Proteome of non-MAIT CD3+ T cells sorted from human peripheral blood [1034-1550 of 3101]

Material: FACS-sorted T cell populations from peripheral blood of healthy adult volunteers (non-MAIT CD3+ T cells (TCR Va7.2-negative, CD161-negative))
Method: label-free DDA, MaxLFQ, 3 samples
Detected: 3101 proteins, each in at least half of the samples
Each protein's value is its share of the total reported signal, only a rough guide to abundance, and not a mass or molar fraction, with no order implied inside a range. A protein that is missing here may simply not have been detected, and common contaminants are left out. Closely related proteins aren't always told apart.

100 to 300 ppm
Palmitoyl-protein thioesterase ABHD10, mitochondrial (ABHD10); ATP synthase F(0) complex subunit f, mitochondrial (ATP5MF); Apoptosis regulator BAX (BAX); Calcium/calmodulin-dependent protein kinase type II subunit gamma (CAMK2G); Calcium/calmodulin-dependent protein kinase type IV (CAMK4); T-cell surface glycoprotein CD3 zeta chain (CD247); T-cell surface glycoprotein CD3 epsilon chain (CD3E); N-acylneuraminate cytidylyltransferase (CMAS); Copper homeostasis protein cutC homolog (CUTC).
Deoxycytidine kinase (DCK); Dynactin subunit 1 (DCTN1); ATP-dependent RNA helicase DDX19B (DDX19B); Probable ATP-dependent RNA helicase DDX23 (DDX23); ATP-dependent RNA helicase DDX42 (DDX42); Echinoderm microtubule-associated protein-like 3 (EML3); GTPase IMAP family member 7 (GIMAP7); GMP synthase [glutamine-hydrolyzing] (GMPS); Glucosamine-6-phosphate deaminase 1 (GNPDA1).
Eukaryotic peptide chain release factor GTP-binding subunit ERF3A (GSPT1); Glutathione S-transferase Mu 1 (GSTM1); Granzyme A (GZMA); Isoamyl acetate-hydrolyzing esterase 1 homolog (IAH1); Immunoglobulin heavy constant gamma 1 (IGHG1); Isovaleryl-CoA dehydrogenase, mitochondrial (IVD); Phospholysine phosphohistidine inorganic pyrophosphate phosphatase (LHPP); Microtubule-actin cross-linking factor 1, isoforms 1/2/3/4/5 (MACF1); Microtubule-associated protein RP/EB family member 2 (MAPRE2).
MOB kinase activator 1A (MOB1A/MOB1B); Mannosyl-oligosaccharide glucosidase (MOGS); Mitochondrial carrier homolog 2 (MTCH2); Protein LYRIC (MTDH); Nck-associated protein 1-like (NCKAP1L); NADH dehydrogenase [ubiquinone] flavoprotein 2, mitochondrial (NDUFV2); Ubiquitin-like protein NEDD8 (NEDD8); Nuclear factor of activated T-cells, cytoplasmic 2 (NFATC2); ADP-sugar pyrophosphatase (NUDT5).
Nuclear pore complex protein Nup153 (NUP153); Optineurin (OPTN); Platelet-activating factor acetylhydrolase IB subunit alpha2 (PAFAH1B2); Programmed cell death protein 10 (PDCD10); cAMP-dependent protein kinase catalytic subunit beta (PRKACB); 26S proteasome non-ATPase regulatory subunit 14 (PSMD14); 26S proteasome non-ATPase regulatory subunit 4 (PSMD4); Protein-tyrosine kinase 2-beta (PTK2B); Uncharacterized protein FLJ45252 (Q6ZSR9).
Ras-related protein Rab-2A (RAB2A); Ras-related C3 botulinum toxin substrate 1 (RAC1/RAC3); Double-strand-break repair protein rad21 homolog (RAD21); Ras association domain-containing protein 2 (RASSF2); Regulator of chromosome condensation (RCC1); Aminopeptidase B (RNPEP); Rho-associated protein kinase 2 (ROCK2); Phosphatidylinositol-3-phosphatase SAC1 (SACM1L); U4/U6.U5 tri-snRNP-associated protein 1 (SART1).
Protein transport protein Sec61 subunit beta (SEC61B); Signal-induced proliferation-associated protein 1 (SIPA1); Src kinase-associated phosphoprotein 1 (SKAP1); WD40 repeat-containing protein SMU1 (SMU1); Signal peptidase complex subunit 3 (SPCS3); Signal recognition particle subunit SRP54 (SRP54); Signal transducing adapter molecule 1 (STAM); Stathmin (STMN1); Triokinase/FMN cyclase (TKFC).
Heat shock protein 75 kDa, mitochondrial (TRAP1); Splicing factor U2AF 35 kDa subunit (U2AF1/U2AF1L4); Ubiquitin carboxyl-terminal hydrolase 9X (USP9X); WD repeat-containing protein 5 (WDR5); 14-3-3 protein eta (YWHAH).

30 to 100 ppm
Cytoplasmic aconitate hydratase (ACO1); Low molecular weight phosphotyrosine protein phosphatase (ACP1); Malonate--CoA ligase ACSF3, mitochondrial (ACSF3); Beta-centractin (ACTR1B); Adenosine deaminase (ADA); Adenosine kinase (ADK); ADP-ribosylhydrolase ARH3 (ADPRS); Proteasomal ubiquitin receptor ADRM1 (ADRM1); Adenylosuccinate synthetase isozyme 2 (ADSS2); Mitochondrial inner membrane m-AAA protease component AFG3L2 (AFG3L2); Acylglycerol kinase, mitochondrial (AGK); Protein argonaute-1 (AGO1); S-adenosylhomocysteine hydrolase-like protein 1 (AHCYL1); GTP:AMP phosphotransferase AK3, mitochondrial (AK3); A-kinase anchor protein 13 (AKAP13); Delta-aminolevulinic acid dehydratase (ALAD); Methylmalonate-semialdehyde/malonate-semialdehyde dehydrogenase [acylating], mitochondrial (ALDH6A1); AP-1 complex subunit mu-1 (AP1M1); AP-2 complex subunit alpha-1 (AP2A1); AP-2 complex subunit mu (AP2M1); AP-3 complex subunit beta-1 (AP3B1); AP-3 complex subunit delta-1 (AP3D1); RNA helicase aquarius (AQR).
ADP-ribosylation factor 5 (ARF5); ADP-ribosylation factor 6 (ARF6); Rho GTPase-activating protein 17 (ARHGAP17); Rho GTPase-activating protein 30 (ARHGAP30); Rho guanine nucleotide exchange factor 2 (ARHGEF2); AT-rich interactive domain-containing protein 1A (ARID1A); ATPase family AAA domain-containing protein 3A (ATAD3A); Atlastin-3 (ATL3); Sodium/potassium-transporting ATPase subunit beta-3 (ATP1B3); Plasma membrane calcium-transporting ATPase 4 (ATP2B4); ATP synthase F(1) complex subunit delta, mitochondrial (ATP5F1D); ATP synthase subunit epsilon-like protein, mitochondrial (ATP5F1EP2/ATP5F1E); ATP synthase F(0) complex subunit g, mitochondrial (ATP5MG); V-type proton ATPase subunit B, brain isoform (ATP6V1B2); BPTF-associated chromatin complex component 1 (BACC1); Tyrosine-protein kinase BAZ1B (BAZ1B); Pre-mRNA-splicing factor SPF27 (BCAS2); Bcl-2-associated transcription factor 1 (BCLAF1); Biliverdin reductase A (BLVRA); 3'(2'),5'-bisphosphate nucleotidase 1 (BPNT1); Ribosome biogenesis protein BRX1 homolog (BRIX1); Butyrophilin subfamily 3 member A3 (BTN3A3); eIF5-mimic protein 2 (BZW1).
Ester hydrolase C11orf54 (C11orf54); Calcium-binding protein 39 (CAB39); Calcium/calmodulin-dependent protein kinase type II subunit delta (CAMK2D); Caspase recruitment domain-containing protein 11 (CARD11); Cysteine--tRNA ligase, cytoplasmic (CARS1); Core-binding factor subunit beta (CBFB); E3 ubiquitin-protein ligase CBL (CBL); Chromobox protein homolog 1 (CBX1); CD48 antigen (CD48); T-cell differentiation antigen CD6 (CD6); CDC42 small effector protein 2 (CDC42SE2); Cyclin-dependent kinase 11B (CDK11B/CDK11A); Cyclin-dependent kinase 12 (CDK12); CDK5 regulatory subunit-associated protein 3 (CDK5RAP3); Cyclin-dependent kinase inhibitor 1B (CDKN1B); CDKN2A-interacting protein (CDKN2AIP); CGG triplet repeat-binding protein 1 (CGGBP1); MICOS complex subunit MIC19 (CHCHD3); Charged multivesicular body protein 1a (CHMP1A); Charged multivesicular body protein 1b (CHMP1B); Charged multivesicular body protein 4a (CHMP4A); Charged multivesicular body protein 4b (CHMP4B); Charged multivesicular body protein 7 (CHMP7).
Cysteine and histidine-rich domain-containing protein 1 (CHORDC1); Cold-inducible RNA-binding protein (CIRBP); CDGSH iron-sulfur domain-containing protein 1 (CISD1); Cytoskeleton-associated protein 5 (CKAP5); Clathrin light chain A (CLTA); Clathrin light chain B (CLTB); CCR4-NOT transcription complex subunit 1 (CNOT1); COMM domain-containing protein 9 (COMMD9); Coatomer subunit epsilon (COPE); COP9 signalosome complex subunit 2 (COPS2); COP9 signalosome complex subunit 3 (COPS3); COP9 signalosome complex subunit 6 (COPS6); Cleavage and polyadenylation specificity factor subunit 1 (CPSF1); Carnitine O-palmitoyltransferase 1, liver isoform (CPT1A); Casein kinase II subunit alpha (CSNK2A1/CSNK2A3); Transcriptional repressor CTCF (CTCF); Cullin-2 (CUL2); Cullin-3 (CUL3); Cullin-4B (CUL4B); Cytochrome b5 type B (CYB5B); NADH-cytochrome b5 reductase 1 (CYB5R1); Cytochrome c1, heme protein, mitochondrial (CYC1); Cytohesin-1 (CYTH1).
CXXC motif containing zinc binding protein (CZIB); Protein DDI1 homolog 2 (DDI2); DDRGK domain-containing protein 1 (DDRGK1); ATP-dependent RNA helicase DDX18 (DDX18); Probable ATP-dependent RNA helicase DDX27 (DDX27); Probable ATP-dependent RNA helicase DDX46 (DDX46); Probable ATP-dependent RNA helicase DDX47 (DDX47); DENN domain-containing protein 1C (DENND1C); C-myc promoter-binding protein (DENND4A); DNA fragmentation factor subunit alpha (DFFA); Dehydrogenase/reductase SDR family member 7 (DHRS7); Death-inducer obliterator 1 (DIDO1); Dimethyladenosine transferase (DIMT1); Exosome complex exonuclease RRP44 (DIS3); DnaJ homolog subfamily A member 2 (DNAJA2); Dynamin-1-like protein (DNM1L); 5-hydroxymethyl-dUMP N-hydrolase (DNPH1); Dihydropyrimidine dehydrogenase [NADP(+)] (DPYD); Protein Dr1 (DR1); Developmentally-regulated GTP-binding protein 1 (DRG1); Deoxyuridine 5'-triphosphate nucleotidohydrolase, mitochondrial (DUT); Cytoplasmic dynein 1 intermediate chain 2 (DYNC1I2); Cytoplasmic dynein 1 light intermediate chain 1 (DYNC1LI1).
Enoyl-CoA delta isomerase 2 (ECI2); Early endosome antigen 1 (EEA1); Eukaryotic translation initiation factor 1 (EIF1/EIF1B); Eukaryotic translation initiation factor 1A, X-chromosomal (EIF1AX/EIF1AY); Eukaryotic translation initiation factor 2 subunit 2 (EIF2S2); Eukaryotic translation initiation factor 3 subunit K (EIF3K); Eukaryotic translation initiation factor 3 subunit M (EIF3M); Eukaryotic translation initiation factor 4 gamma 2 (EIF4G2); Eukaryotic translation initiation factor 5 (EIF5); Eukaryotic translation initiation factor 5B (EIF5B); ETS-related transcription factor Elf-1 (ELF1); Elongin-B (ELOB); Elongin-C (ELOC); Emerin (EMD); Echinoderm microtubule-associated protein-like 2 (EML2); Epiplakin (EPPK1); Epidermal growth factor receptor substrate 15 (EPS15); Endoplasmic reticulum resident protein 44 (ERP44); Eukaryotic peptide chain release factor subunit 1 (ETF1); Fatty acid-binding protein 5 (FABP5); Fructose-1,6-bisphosphatase 1 (FBP1); Farnesyl pyrophosphate synthase (FDPS); Ferrochelatase, mitochondrial (FECH).
Flap endonuclease 1 (FEN1); Pre-mRNA 3'-end-processing factor FIP1 (FIP1L1); Mitochondrial fission 1 protein (FIS1); Friend leukemia integration 1 transcription factor (FLI1); Flotillin-1 (FLOT1); Flotillin-2 (FLOT2); Far upstream element-binding protein 3 (FUBP3); Frataxin, mitochondrial (FXN); Tyrosine-protein kinase Fyn (FYN); Cyclin-G-associated kinase (GAK); Galactokinase (GALK1); Transcriptional repressor p66-alpha (GATAD2A); Transcriptional repressor p66-beta (GATAD2B); Guanylate-binding protein 5 (GBP5); ATPase GET3 (GET3); Glutamine--fructose-6-phosphate aminotransferase [isomerizing] 1 (GFPT1); GDP-L-fucose synthase (GFUS); GTPase IMAP family member 5 (GIMAP5); GTPase IMAP family member 8 (GIMAP8); ARF GTPase-activating protein GIT2 (GIT2); Golgi apparatus protein 1 (GLG1); Golgi-associated plant pathogenesis-related protein 1 (GLIPR2); Glutaredoxin-3 (GLRX3).
GEM-interacting protein (GMIP); Guanine nucleotide-binding protein subunit alpha-13 (GNA13); Guanine nucleotide-binding protein G(i) subunit alpha-3 (GNAI3); Guanine nucleotide-binding protein-like 1 (GNL1); Golgin subfamily A member 3 (GOLGA3); Glycerol-3-phosphate dehydrogenase, mitochondrial (GPD2); COP9 signalosome complex subunit 1 (GPS1); Phospholipid hydroperoxide glutathione peroxidase GPX4 (GPX4); G protein-coupled receptor kinase 6 (GRK6); Glutathione S-transferase Mu 2 (GSTM2); Beta-glucuronidase (GUSB); Granzyme M (GZMM); Hydroxyacylglutathione hydrolase, mitochondrial (HAGH); Histone deacetylase 2 (HDAC2); Haloacid dehalogenase-like hydrolase domain-containing protein 2 (HDHD2); Haloacid dehalogenase-like hydrolase domain-containing 5 (HDHD5); Vigilin (HDLBP); Heme-binding protein 2 (HEBP2); 3-hydroxyisobutyrate dehydrogenase, mitochondrial (HIBADH); Adenosine 5'-monophosphoramidase HINT2 (HINT2); HLA class I histocompatibility antigen, C alpha chain (HLA-C); HLA class I histocompatibility antigen, alpha chain F (HLA-F); Very-long-chain 3-oxoacyl-CoA reductase (HSD17B12).
Hydroxysteroid dehydrogenase-like protein 2 (HSDL2); Isocitrate dehydrogenase [NAD] subunit beta, mitochondrial (IDH3B); Isocitrate dehydrogenase [NAD] subunit gamma, mitochondrial (IDH3G); Protein Red (IK); DNA-binding protein Ikaros (IKZF1); Interferon-stimulated gene 20 kDa protein (ISG20); Isochorismatase domain-containing protein 1 (ISOC1); Inosine triphosphate pyrophosphatase (ITPA); Inositol-trisphosphate 3-kinase B (ITPKB); Jupiter microtubule associated homolog 1 (JPT1); Alpha-ketoglutarate dehydrogenase component 4 (KGD4); Kinesin-1 heavy chain (KIF5B); Lysosome-associated membrane glycoprotein 1 (LAMP1); Ragulator complex protein LAMTOR1 (LAMTOR1); La-related protein 1 (LARP1); Lymphoid enhancer-binding factor 1 (LEF1); LEM domain-containing protein 2 (LEMD2); Mitochondrial proton/calcium exchanger protein (LETM1); Protein ERGIC-53 (LMAN1); Vesicular integral-membrane protein VIP36 (LMAN2); Leucyl-cystinyl aminopeptidase (LNPEP); Lipopolysaccharide-responsive and beige-like anchor protein (LRBA); Leucine-rich repeat and calponin homology domain-containing protein 4 (LRCH4).
U6 snRNA-associated Sm-like protein LSm8 (LSM8); Dual specificity mitogen-activated protein kinase kinase 2 (MAP2K2); Dual specificity mitogen-activated protein kinase kinase 3 (MAP2K3); Mitogen-activated protein kinase 14 (MAPK14); S-adenosylmethionine synthase isoform type-2 (MAT2A); Methionine adenosyltransferase 2 subunit beta (MAT2B); Muscleblind-like protein 1 (MBNL1/MBNL2); Malignant T-cell-amplified sequence 1 (MCTS1); Methionine aminopeptidase 2 (METAP2); Methylated-DNA--protein-cysteine methyltransferase (MGMT); Double-strand break repair protein MRE11 (MRE11); Large ribosomal subunit protein bL12m (MRPL12); Exosome RNA helicase MTR4 (MTREX); Interferon-induced GTP-binding protein Mx2 (MX2); Myb-binding protein 1A (MYBBP1A); Myosin light chain 1/3, skeletal muscle isoform (MYL1/MYL3); Unconventional myosin-IXb (MYO9B); N-alpha-acetyltransferase 10 (NAA10); N-alpha-acetyltransferase 15, NatA auxiliary subunit (NAA15); N-acylethanolamine-hydrolyzing acid amidase (NAAA); NEDD8-activating enzyme E1 regulatory subunit (NAE1); N-acetyl-D-glucosamine kinase (NAGK); N-acetylneuraminate-9-phosphate synthase (NANS).
NAD(P)H-hydrate epimerase (NAXE); Nuclear cap-binding protein subunit 1 (NCBP1); NADH dehydrogenase [ubiquinone] 1 alpha subcomplex subunit 10, mitochondrial (NDUFA10); NADH dehydrogenase [ubiquinone] 1 alpha subcomplex subunit 12 (NDUFA12); NADH dehydrogenase [ubiquinone] 1 alpha subcomplex subunit 13 (NDUFA13); NADH dehydrogenase [ubiquinone] 1 alpha subcomplex subunit 5 (NDUFA5); NADH dehydrogenase [ubiquinone] 1 alpha subcomplex subunit 8 (NDUFA8); NADH dehydrogenase [ubiquinone] 1 beta subcomplex subunit 4 (NDUFB4); NADH dehydrogenase [ubiquinone] iron-sulfur protein 2, mitochondrial (NDUFS2); NADH dehydrogenase [ubiquinone] iron-sulfur protein 7, mitochondrial (NDUFS7); NADH dehydrogenase [ubiquinone] iron-sulfur protein 8, mitochondrial (NDUFS8); Adaptin ear-binding coat-associated protein 2 (NECAP2); Serine/threonine-protein kinase Nek7 (NEK7); Nuclear factor NF-kappa-B p100 subunit (NFKB2); H/ACA ribonucleoprotein complex subunit 2 (NHP2); Protein Niban 1 (NIBAN1); NIF3-like protein 1 (NIF3L1); Protein NipSnap homolog 1 (NIPSNAP1); Protein NipSnap homolog 2 (NIPSNAP2); Omega-amidase NIT2 (NIT2); Nucleolar and coiled-body phosphoprotein 1 (NOLC1); 28S rRNA (cytosine(4447)-C(5))-methyltransferase (NOP2); Nitric oxide synthase-interacting protein (NOSIP).
Nuclear receptor-binding protein (NRBP1); Vesicle-fusing ATPase (NSF); Cytosolic Fe-S cluster assembly factor NUBP2 (NUBP2); Nucleobindin-1 (NUCB1); Nuclear migration protein nudC (NUDC); NudC domain-containing protein 2 (NUDCD2); Nuclear pore complex protein Nup107 (NUP107); Nuclear pore complex protein Nup133 (NUP133); Nuclear pore complex protein Nup155 (NUP155); Nuclear pore complex protein Nup98-Nup96 (NUP98); Nuclear RNA export factor 1 (NXF1); 2'-5'-oligoadenylate synthase 2 (OAS2); Opioid growth factor receptor (OGFR); UDP-N-acetylglucosamine--peptide N-acetylglucosaminyltransferase 110 kDa subunit (OGT); Oxysterol-binding protein 1 (OSBP); Oxysterol-binding protein-related protein 8 (OSBPL8); tRNA N6-adenosine threonylcarbamoyltransferase (OSGEP); Serine/threonine-protein kinase OSR1 (OXSR1); Polyadenylate-binding protein 2 (PABPN1); Protein PBDC1 (PBDC1); Proliferating cell nuclear antigen (PCNA); PEST proteolytic signal-containing nuclear protein (PCNP); Prenylcysteine oxidase 1 (PCYOX1).
2',5'-phosphodiesterase 12 (PDE12); PDZ and LIM domain protein 2 (PDLIM2); [Pyruvate dehydrogenase [acetyl-transferring]]-phosphatase 1, mitochondrial (PDP1); Proline-, glutamic acid- and leucine-rich protein 1 (PELP1); Phosphoribosylformylglycinamidine synthase (PFAS); Prefoldin subunit 2 (PFDN2); Prefoldin subunit 5 (PFDN5); D-3-phosphoglycerate dehydrogenase (PHGDH); 14 kDa phosphohistidine phosphatase (PHPT1); Phosphatidylinositol 4,5-bisphosphate 3-kinase catalytic subunit delta isoform (PIK3CD); Peptidyl-prolyl cis-trans isomerase NIMA-interacting 1 (PIN1); PITH domain-containing protein 1 (PITHD1); Phosphatidylinositol transfer protein beta isoform (PITPNB); Presequence protease, mitochondrial (PITRM1); Serine/threonine-protein kinase N1 (PKN1); Phospholipase A-2-activating protein (PLAA); 1-phosphatidylinositol 4,5-bisphosphate phosphodiesterase gamma-1 (PLCG1); Pleckstrin (PLEK); Pleiotropic regulator 1 (PLRG1); Pinin (PNN); Polymerase delta-interacting protein 3 (POLDIP3); Peptidyl-prolyl cis-trans isomerase H (PPIH); Peptidyl-prolyl cis-trans isomerase-like 1 (PPIL1).
Peptidyl-prolyl cis-trans isomerase-like 3 (PPIL3); Protein phosphatase 1A (PPM1A); Protein phosphatase 1F (PPM1F); Serine/threonine-protein phosphatase PP1-beta catalytic subunit (PPP1CB); Protein phosphatase inhibitor 2 (PPP1R2); Nuclear inhibitor of protein phosphatase 1 (PPP1R8); Serine/threonine-protein phosphatase 2A 55 kDa regulatory subunit B alpha isoform (PPP2R2A); Serine/threonine-protein phosphatase 2A 56 kDa regulatory subunit gamma isoform (PPP2R5C); Protein phosphatase 3 catalytic subunit alpha (PPP3CA); Serine/threonine-protein phosphatase 6 catalytic subunit (PPP6C); Palmitoyl-protein thioesterase 1 (PPT1); Peptidylprolyl isomerase domain and WD repeat-containing protein 1 (PPWD1); Polyglutamine-binding protein 1 (PQBP1); Lysosomal Pro-X carboxypeptidase (PRCP); Protein kinase C eta type (PRKCH); Serine/threonine-protein kinase D2 (PRKD2); Protein arginine N-methyltransferase 1 (PRMT1); U4/U6 small nuclear ribonucleoprotein Prp3 (PRPF3); U4/U6 small nuclear ribonucleoprotein Prp31 (PRPF31); U4/U6 small nuclear ribonucleoprotein Prp4 (PRPF4); Pre-mRNA-processing factor 40 homolog A (PRPF40A); Protein PRRC1 (PRRC1); Protein PRRC2C (PRRC2C).
26S proteasome non-ATPase regulatory subunit 7 (PSMD7); 26S proteasome non-ATPase regulatory subunit 8 (PSMD8); 26S proteasome non-ATPase regulatory subunit 9 (PSMD9); Proteasome inhibitor PI31 subunit (PSMF1); Polypyrimidine tract-binding protein 3 (PTBP3); Prostaglandin E synthase 2 (PTGES2); Tyrosine-protein phosphatase non-receptor type 1 (PTPN1); Tyrosine-protein phosphatase non-receptor type 11 (PTPN11); Partner of Y14 and mago (PYM1); Glutamine--tRNA ligase (QARS1); Dihydropteridine reductase (QDPR); Ras-related protein Rab-27A (RAB27A); Ras-related protein Rab-5B (RAB5B); mRNA export factor RAE1 (RAE1); Ras-related protein Ral-A (RALA); Ran-binding protein 3 (RANBP3); Ras-related protein Rap-1A (RAP1A); Rap1 GTPase-GDP dissociation stimulator 1 (RAP1GDS1); Ras-related protein Rap-2b (RAP2B/RAP2A); Ras GTPase-activating protein 2 (RASA2); Ras GTPase-activating protein 3 (RASA3); Ribonucleoprotein PTB-binding 1 (RAVER1); Histone-binding protein RBBP7 (RBBP7).
RNA-binding protein 12 (RBM12); RNA-binding protein 15 (RBM15); RNA 3'-terminal phosphate cyclase-like protein (RCL1); Protein RER1 (RER1); Regulator of G-protein signaling 14 (RGS14); Antiviral innate immune response receptor RIG-I (RIGI); RNA-binding protein with serine-rich domain 1 (RNPS1); Ribose-5-phosphate isomerase (RPIA); Ribosomal protein eL42-like (RPL36AL); Ribosome biogenesis regulatory protein homolog (RRS1); RNA 3'-terminal phosphate cyclase (RTCA); Reticulon-4 (RTN4); Runt-related transcription factor 3 (RUNX3); Ribosome maturation protein SBDS (SBDS); Myotubularin-related protein 5 (SBF1); SR-related and CTD-associated factor 4 (SCAF4); Secretory carrier-associated membrane protein 2 (SCAMP2); Sec1 family domain-containing protein 1 (SCFD1); Selenocysteine lyase (SCLY); Sterol carrier protein 2 (SCP2); Protein transport protein Sec16A (SEC16A); Protein transport protein Sec23A (SEC23A); SEC23-interacting protein (SEC23IP).
Selenide, water dikinase 1 (SEPHS1); Septin-11 (SEPTIN11); Sideroflexin-3 (SFXN3); SH2 domain-containing protein 1A (SH2D1A); Endophilin-B1 (SH3GLB1); Endophilin-B2 (SH3GLB2); Serine hydroxymethyltransferase, mitochondrial (SHMT2); Paired amphipathic helix protein Sin3a (SIN3A); Superkiller complex protein 8 (SKIC8); S-phase kinase-associated protein 1 (SKP1); Mitochondrial carnitine/acylcarnitine carrier protein (SLC25A20); SRA stem-loop-interacting RNA-binding protein, mitochondrial (SLIRP); SAFB-like transcription modulator (SLTM); Small acidic protein (SMAP); Stromal membrane-associated protein 2 (SMAP2); SWI/SNF-related matrix-associated actin-dependent regulator of chromatin subfamily E member 1 (SMARCE1); Survival of motor neuron-related-splicing factor 30 (SMNDC1); U5 small nuclear ribonucleoprotein 40 kDa protein (SNRNP40); U2 small nuclear ribonucleoprotein B'' (SNRPB2); U1 small nuclear ribonucleoprotein C (SNRPC); Small nuclear ribonucleoprotein F (SNRPF); SNW domain-containing protein 1 (SNW1); Sorting nexin-1 (SNX1).
Sorting nexin-3 (SNX3); Protein SON (SON); Spermidine synthase (SRM); Signal recognition particle subunit SRP72 (SRP72); Serine/arginine-rich splicing factor 5 (SRSF5); Serine/arginine-rich splicing factor 9 (SRSF9); Translocon-associated protein subunit delta (SSR4); Cohesin subunit SA-2 (STAG2); Signal transducer and activator of transcription 5B (STAT5B); Signal transducer and activator of transcription 6 (STAT6); Stimulator of interferon genes protein (STING1); Stomatin-like protein 2, mitochondrial (STOML2); Serine-threonine kinase receptor-associated protein (STRAP); Surfeit locus protein 4 (SURF4); Symplekin (SYMPK); Very-long-chain enoyl-CoA reductase (TECR); Telomeric repeat-binding factor 2-interacting protein 1 (TERF2IP); Transmembrane emp24 domain-containing protein 9 (TMED9); Thioredoxin-related transmembrane protein 4 (TMX4); Mitochondrial import receptor subunit TOM40 homolog (TOMM40); Mitochondrial import receptor subunit TOM70 (TOMM70); EKC/KEOPS complex subunit TP53RK (TP53RK); Tropomyosin beta chain (TPM2).
Tumor necrosis factor receptor type 1-associated DEATH domain protein (TRADD); T-cell receptor-associated transmembrane adapter 1 (TRAT1); T cell receptor beta constant 2 (TRBC2/TRBC1); E3 ubiquitin/ISG15 ligase TRIM25 (TRIM25); E3 ubiquitin-protein ligase TRIP12 (TRIP12); TSC22 domain family protein 4 (TSC22D4); Ubiquitin-associated protein 2-like (UBAP2L); Ubiquitin-conjugating enzyme E2 D3 (UBE2D3); NEDD8-conjugating enzyme Ubc12 (UBE2M); Ubiquitin-conjugating enzyme E2 variant 1 (UBE2V1); UBX domain-containing protein 1 (UBXN1); Ubiquitin carboxyl-terminal hydrolase isozyme L5 (UCHL5); Ubiquitin-fold modifier-conjugating enzyme 1 (UFC1); Ubiquitin recognition factor in ER-associated degradation protein 1 (UFD1); E3 UFM1-protein ligase 1 (UFL1); Ubiquitin-fold modifier 1 (UFM1); Uridine 5'-monophosphate synthase (UMPS); Cytochrome b-c1 complex subunit 6, mitochondrial (UQCRH); Ubiquitin carboxyl-terminal hydrolase 24 (USP24); Ubiquitin carboxyl-terminal hydrolase 39 (USP39); Ubiquitin carboxyl-terminal hydrolase 47 (USP47); Vesicle-associated membrane protein 2 (VAMP2); Vesicle-associated membrane protein 8 (VAMP8).
Vesicle-associated membrane protein-associated protein A (VAPA); Synaptic vesicle membrane protein VAT-1 homolog (VAT1); Vacuolar protein sorting-associated protein VTA1 homolog (VTA1); WW domain-binding protein 11 (WBP11); WD repeat-containing protein 37 (WDR37); WD repeat-containing protein 44 (WDR44); WD repeat-containing protein 82 (WDR82); Xaa-Pro aminopeptidase 1 (XPNPEP1); YLP motif-containing protein 1 (YLPM1); Zinc finger CCCH domain-containing protein 11A (ZC3H11A); Zinc finger CCCH domain-containing protein 4 (ZC3H4); BUB3-interacting and GLEBS motif-containing protein ZNF207 (ZNF207).